**LOC102552182 L antigen family member 3-like in Rattus norvegicus [M0R3X9]**

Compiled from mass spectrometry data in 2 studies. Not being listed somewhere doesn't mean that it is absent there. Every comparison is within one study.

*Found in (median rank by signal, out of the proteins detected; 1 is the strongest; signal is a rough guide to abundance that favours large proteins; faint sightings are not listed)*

  spermatids — no. 1100 of 4200 (1 study)
  spermatocytes — no. 1500 of 4300 (1 study)
  PC12 cells — no. 1600 of 3600 (1 study)
  Sertoli cells — no. 2800 of 4400 (1 study)